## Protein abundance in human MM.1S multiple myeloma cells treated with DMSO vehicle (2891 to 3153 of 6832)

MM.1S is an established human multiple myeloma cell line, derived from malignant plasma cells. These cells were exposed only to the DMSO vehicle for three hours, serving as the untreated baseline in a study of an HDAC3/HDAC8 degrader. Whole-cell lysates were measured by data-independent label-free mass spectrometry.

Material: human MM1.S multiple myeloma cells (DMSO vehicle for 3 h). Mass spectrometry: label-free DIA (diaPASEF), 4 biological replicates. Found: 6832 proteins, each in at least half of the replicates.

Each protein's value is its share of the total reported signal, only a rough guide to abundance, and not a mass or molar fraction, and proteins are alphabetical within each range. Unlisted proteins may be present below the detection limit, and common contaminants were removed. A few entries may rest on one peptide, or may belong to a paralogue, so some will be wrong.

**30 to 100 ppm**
Symbol	Name
AAGAB	Alpha- and gamma-adaptin-binding protein p34
ACADS	Short-chain specific acyl-CoA dehydrogenase, mitochondrial
ACSL4	Long-chain-fatty-acid--CoA ligase 4
ADPGK	ADP-dependent glucokinase
AGPS	Alkyldihydroxyacetonephosphate synthase, peroxisomal
AIDA	Axin interactor, dorsalization-associated protein
ALG5	Dolichyl-phosphate beta-glucosyltransferase
ANKHD1	Ankyrin repeat and KH domain-containing protein 1
ANKRD28	Serine/threonine-protein phosphatase 6 regulatory ankyrin repeat subunit A
ARAF	Serine/threonine-protein kinase A-Raf
ARFGEF1	Brefeldin A-inhibited guanine nucleotide-exchange protein 1
ARID2	AT-rich interactive domain-containing protein 2
ARID3A	AT-rich interactive domain-containing protein 3A
ARL2BP	ADP-ribosylation factor-like protein 2-binding protein
ASF1A	Histone chaperone ASF1A
ATG16L1	Autophagy-related protein 16-1
BAG2	BAG family molecular chaperone regulator 2
BCR	Breakpoint cluster region protein
BLOC1S1	Biogenesis of lysosome-related organelles complex 1 subunit 1
BRD4	Bromodomain-containing protein 4
C2CD5	C2 domain-containing protein 5
C5orf22	UPF0489 protein C5orf22
CA2	Carbonic anhydrase 2
CBL	E3 ubiquitin-protein ligase CBL
CCDC186	Coiled-coil domain-containing protein 186
CCDC22	Coiled-coil domain-containing protein 22
CD82	CD82 antigen
CEBPZ	CCAAT/enhancer-binding protein zeta
CEP97	Centrosomal protein of 97 kDa
CGN	Cingulin
CHMP1A	Charged multivesicular body protein 1a
CHMP2B	Charged multivesicular body protein 2b
CIT	Citron Rho-interacting kinase
CKS1B	Cyclin-dependent kinases regulatory subunit 1
CLASP1	CLIP-associating protein 1
CLN5	Bis(monoacylglycero)phosphate synthase CLN5
CNOT6L	CCR4-NOT transcription complex subunit 6-like
COLGALT1	Procollagen galactosyltransferase 1
COMMD9	COMM domain-containing protein 9
COPS7B	COP9 signalosome complex subunit 7b
CSNK1A1	Casein kinase I isoform alpha
CTSZ	Cathepsin Z
CUL4A	Cullin-4A
CWC15	Spliceosome-associated protein CWC15 homolog
CWC27	Spliceosome-associated protein CWC27 homolog
CYBC1	Cytochrome b-245 chaperone 1
CYP20A1	Cytochrome P450 20A1
DCTN4	Dynactin subunit 4
DDAH2	Putative hydrolase DDAH2
DESI2	Deubiquitinase DESI2
DHPS	Deoxyhypusine synthase
DHRS4	Dehydrogenase/reductase SDR family member 4
DHX36	ATP-dependent DNA/RNA helicase DHX36
DMAC2	Distal membrane-arm assembly complex protein 2
DOK3	Docking protein 3
DPCD	Protein DPCD
DPF3	Zinc finger protein DPF3
ECI2	Enoyl-CoA delta isomerase 2
EDC3	Enhancer of mRNA-decapping protein 3
ELP1	Elongator complex protein 1
ERBIN	Erbin
ERC1	ELKS/Rab6-interacting/CAST family member 1
ESYT2	Extended synaptotagmin-2
EXOC3	Exocyst complex component 3
FAAH	Fatty-acid amide hydrolase 1
FANCI	Fanconi anemia group I protein
FGD3	FYVE, RhoGEF and PH domain-containing protein 3
FHOD1	FH1/FH2 domain-containing protein 1
FRG1	Protein FRG1
FXR2	RNA-binding protein FXR2
GAB1	GRB2-associated-binding protein 1
GAK	Cyclin-G-associated kinase
GLMN	Glomulin
GMDS	GDP-mannose 4,6 dehydratase
GOLGA2	Golgin subfamily A member 2
GPX1	Glutathione peroxidase 1
GRIPAP1	GRIP1-associated protein 1
HARS2	Histidine--tRNA ligase, mitochondrial
HDDC2	5'-deoxynucleotidase HDDC2
HMGCS1	Hydroxymethylglutaryl-CoA synthase, cytoplasmic
HS2ST1	Heparan sulfate 2-O-sulfotransferase 1
HSD17B7	3-keto-steroid reductase/17-beta-hydroxysteroid dehydrogenase 7
HSDL1	Inactive hydroxysteroid dehydrogenase-like protein 1
IKBKB	Inhibitor of nuclear factor kappa-B kinase subunit beta
ILVBL	2-hydroxyacyl-CoA lyase 2
INPP5D	Phosphatidylinositol 3,4,5-trisphosphate 5-phosphatase 1
INTS3	Integrator complex subunit 3
ITSN2	Intersectin-2
JPT1	Jupiter microtubule associated homolog 1
JSRP1	Junctional sarcoplasmic reticulum protein 1
KDM1A	Lysine-specific histone demethylase 1A
LAMTOR4	Ragulator complex protein LAMTOR4
LEMD2	LEM domain-containing protein 2
LLPH	Protein LLP homolog
LRRFIP2	Leucine-rich repeat flightless-interacting protein 2
LY75	Lymphocyte antigen 75
LYN	Tyrosine-protein kinase Lyn
MAL2	Protein MAL2
MAP1LC3B2/MAP1LC3B	Microtubule-associated protein 1 light chain 3 beta 2
MAP1S	Microtubule-associated protein 1S
MAPKAPK2	MAP kinase-activated protein kinase 2
MBD2	Methyl-CpG-binding domain protein 2
MCMBP	Mini-chromosome maintenance complex-binding protein
MDC1	Mediator of DNA damage checkpoint protein 1
MDN1	Midasin
MINPP1	Multiple inositol polyphosphate phosphatase 1
MKI67	Proliferation marker protein Ki-67
MRI1	Methylthioribose-1-phosphate isomerase
MRM3	rRNA methyltransferase 3, mitochondrial
MRPL35	Large ribosomal subunit protein bL35m
MRPL4	Large ribosomal subunit protein uL4m
MRPL54	Large ribosomal subunit protein mL54
MRPS24	Small ribosomal subunit protein uS3m
MT-CYB	Cytochrome b
MTMR2	Phosphatidylinositol-3,5-bisphosphate 3-phosphatase MTMR2
NAA25	N-alpha-acetyltransferase 25, NatB auxiliary subunit
NCEH1	Neutral cholesterol ester hydrolase 1
NCOR1	Nuclear receptor corepressor 1
NDUFA3	NADH dehydrogenase [ubiquinone] 1 alpha subcomplex subunit 3
NDUFAF7	Protein arginine methyltransferase NDUFAF7, mitochondrial
NIPSNAP2	Protein NipSnap homolog 2
NME3	Nucleoside diphosphate kinase 3
NMI	N-myc-interactor
NOL7	U3 small nucleolar RNA-associated protein NOL7
NQO2	Ribosyldihydronicotinamide dehydrogenase [quinone]
NR2C2AP	Nuclear receptor 2C2-associated protein
NRBP1	Nuclear receptor-binding protein
NUDT11	Diphosphoinositol polyphosphate phosphohydrolase 3-beta
NUFIP2	FMR1-interacting protein NUFIP2
NUP188	Nucleoporin NUP188
OIP5	Protein Mis18-beta
ORC2	Origin recognition complex subunit 2
OSBPL9	Oxysterol-binding protein-related protein 9
OTUD6B	Deubiquitinase OTUD6B
OTULIN	Ubiquitin thioesterase otulin
OVCA2	Esterase OVCA2
OXR1	Oxidation resistance protein 1
P4HA1	Prolyl 4-hydroxylase subunit alpha-1
PAK1IP1	p21-activated protein kinase-interacting protein 1
PCBD1	Pterin-4-alpha-carbinolamine dehydratase
PDPR	Pyruvate dehydrogenase phosphatase regulatory subunit, mitochondrial
PDS5B	Sister chromatid cohesion protein PDS5 homolog B
PEX14	Peroxisomal membrane protein PEX14
PEX5	Peroxisomal targeting signal 1 receptor
PIH1D1	PIH1 domain-containing protein 1
PIP4K2A	Phosphatidylinositol 5-phosphate 4-kinase type-2 alpha
PITPNA	Phosphatidylinositol transfer protein alpha isoform
PLEK	Pleckstrin
PNKD	Probable thioesterase PNKD
POLR2G	DNA-directed RNA polymerase II subunit RPB7
PON2	Serum paraoxonase/arylesterase 2
PPIL3	Peptidyl-prolyl cis-trans isomerase-like 3
PPIP5K2	Inositol hexakisphosphate and diphosphoinositol-pentakisphosphate kinase 2
PPM1B	Protein phosphatase 1B
PPP1R14B	Protein phosphatase 1 regulatory subunit 14B
PPP4R3B	Serine/threonine-protein phosphatase 4 regulatory subunit 3B
PRIM2	DNA primase large subunit
PRPF38B	Pre-mRNA-splicing factor 38B
PRRC2A	Protein PRRC2A
PTPN23	Tyrosine-protein phosphatase non-receptor type 23
PTRH2	Peptidyl-tRNA hydrolase 2, mitochondrial
PURA	Transcriptional activator protein Pur-alpha
PUS7	Pseudouridylate synthase 7 homolog
PYGB	Glycogen phosphorylase, brain form
RAB22A	Ras-related protein Rab-22A
RAB35	Ras-related protein Rab-35
RAB43	Ras-related protein Rab-43
RAB5A	Ras-related protein Rab-5A
RAI14	Ankycorbin
RANBP9	Ran-binding protein 9
RBBP9	Serine hydrolase RBBP9
RBM33	RNA-binding protein 33
RBM5	RNA-binding protein 5
RDH13	Retinol dehydrogenase 13
RETREG3	Reticulophagy regulator 3
RGS14	Regulator of G-protein signaling 14
RING1	E3 ubiquitin-protein ligase RING1
RNF113A	E3 ubiquitin-protein ligase RNF113A
RNF14	E3 ubiquitin-protein ligase RNF14
ROCK2	Rho-associated protein kinase 2
RPAP3	RNA polymerase II-associated protein 3
RRAGA	Ras-related GTP-binding protein A
RSU1	Ras suppressor protein 1
SAR1B	Small COPII coat GTPase SAR1B
SCAMP2	Secretory carrier-associated membrane protein 2
SCYL2	SCY1-like protein 2
SDAD1	Protein SDA1 homolog
SEC14L1	SEC14-like protein 1
SEC24B	Protein transport protein Sec24B
SEL1L	Protein sel-1 homolog 1
SENP3	Sentrin-specific protease 3
SERPINB1	Leukocyte elastase inhibitor
SESN1	Sestrin-1
SH3KBP1	SH3 domain-containing kinase-binding protein 1
SKIC3	Superkiller complex protein 3
SLBP	Histone RNA hairpin-binding protein
SLC25A22	Mitochondrial glutamate carrier 1
SLC29A1	Equilibrative nucleoside transporter 1
SLC4A2	Anion exchange protein 2
SLC7A5	Large neutral amino acids transporter small subunit 1
SLTM	SAFB-like transcription modulator
SMAD2	Mothers against decapentaplegic homolog 2
SPAG9	C-Jun-amino-terminal kinase-interacting protein 4
SRPK1	SRSF protein kinase 1
SSU72	RNA polymerase II subunit A C-terminal domain phosphatase SSU72
ST3GAL1	CMP-N-acetylneuraminate-beta-galactosamide-alpha-2,3-sialyltransferase 1
STAG1	Cohesin subunit SA-1
STAU1	Double-stranded RNA-binding protein Staufen homolog 1
STBD1	Starch-binding domain-containing protein 1
STXBP3	Syntaxin-binding protein 3
SUN2	SUN domain-containing protein 2
TACC3	Transforming acidic coiled-coil-containing protein 3
TAF7	Transcription initiation factor TFIID subunit 7
TAF9	Transcription initiation factor TFIID subunit 9
TCF25	Ribosome quality control complex subunit TCF25
TFIP11	Tuftelin-interacting protein 11
TIMM22	Mitochondrial import inner membrane translocase subunit Tim22
TJP2	Tight junction protein 2
TMED4	Transmembrane emp24 domain-containing protein 4
TMEM106B	Transmembrane protein 106B
TMEM256	Transmembrane protein 256
TMEM258	Dolichyl-diphosphooligosaccharide--protein glycosyltransferase subunit TMEM258
TMF1	TATA element modulatory factor
TMUB1	Transmembrane and ubiquitin-like domain-containing protein 1
TNFRSF17	Tumor necrosis factor receptor superfamily member 17
TOE1	Target of EGR1 protein 1
TOR1A	Torsin-1A
TRABD	TraB domain-containing protein
TRAF3IP3	TRAF3-interacting JNK-activating modulator
TRIM21	E3 ubiquitin-protein ligase TRIM21
TRIM47	E3 ubiquitin-protein ligase TRIM47
TRUB1	Pseudouridylate synthase TRUB1
TTC27	Tetratricopeptide repeat protein 27
TUBB2B	Tubulin beta-2B chain
TXNRD2	Thioredoxin reductase 2, mitochondrial
UBE2S	Ubiquitin-conjugating enzyme E2 S
UBE2Z	Ubiquitin-conjugating enzyme E2 Z
UBQLN4	Ubiquilin-4
UBR7	Putative E3 ubiquitin-protein ligase UBR7
UBXN4	UBX domain-containing protein 4
UGDH	UDP-glucose 6-dehydrogenase
UNC119B	Protein unc-119 homolog B
URM1	Ubiquitin-related modifier 1
USP10	Ubiquitin carboxyl-terminal hydrolase 10
USP16	Ubiquitin carboxyl-terminal hydrolase 16
USP4	Ubiquitin carboxyl-terminal hydrolase 4
USP47	Ubiquitin carboxyl-terminal hydrolase 47
VAMP3	Vesicle-associated membrane protein 3
VASP	Vasodilator-stimulated phosphoprotein
VPS11	Vacuolar protein sorting-associated protein 11 homolog
VPS16	Vacuolar protein sorting-associated protein 16 homolog
VPS36	Vacuolar protein-sorting-associated protein 36
WDR26	WD repeat-containing protein 26
WDR37	WD repeat-containing protein 37
WDR45	WD repeat domain phosphoinositide-interacting protein 4
WDR55	WD repeat-containing protein 55
WNK1	Serine/threonine-protein kinase WNK1
XPNPEP3	Xaa-Pro aminopeptidase 3
XRN1	5'-3' exoribonuclease 1
YJU2	Splicing factor YJU2
ZFAND6	AN1-type zinc finger protein 6
ZNF428	Zinc finger protein 428
ZNG1A	Zinc-regulated GTPase metalloprotein activator 1A